Oryza sativa Adenosine kinase (Os02g0625500)

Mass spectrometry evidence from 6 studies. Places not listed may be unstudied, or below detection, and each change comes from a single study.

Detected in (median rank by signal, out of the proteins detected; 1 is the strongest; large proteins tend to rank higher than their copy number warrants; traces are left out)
- shoot: rank 52 of 4300 (1 study)
- shoot (Oryza sativa with Rhizoctonia solani): rank 54 of 4300 (1 study)
- seedling: rank 76 of 4200 (1 study)
- leaf: rank 210 of 6800 (4 studies, 88 to 500)
- leaf (Oryza sativa with Schizotetranychus oryzae): rank 100 of 510 (1 study)

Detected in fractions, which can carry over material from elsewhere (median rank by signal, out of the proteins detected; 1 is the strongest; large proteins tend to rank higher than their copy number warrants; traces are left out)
- shoot, extracellular vesicles: rank 270 of 3900 (1 study)
- shoot, extracellular vesicles (Oryza sativa with Rhizoctonia solani): rank 300 of 3300 (1 study)